Title: PALM2AKAP2, AKAP2_C domain-containing protein, Gallus gallus

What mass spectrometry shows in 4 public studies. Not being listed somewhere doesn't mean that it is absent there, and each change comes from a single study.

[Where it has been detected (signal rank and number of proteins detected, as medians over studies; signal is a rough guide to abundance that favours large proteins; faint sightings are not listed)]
  midbrain — no. 430 of 5800 (1 study)
  brain — no. 1700 of 6300 (1 study)
  embryonic fibroblasts — no. 1000 of 2300 (1 study)
  chondrogenic micromass culture — no. 3900 of 5900 (1 study)

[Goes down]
  day 6 vs day 1 of chondrogenic culture — chondrogenic micromass cultures from chicken embryonic limb bud chondroprogenitor cells — 2.2x (n=3)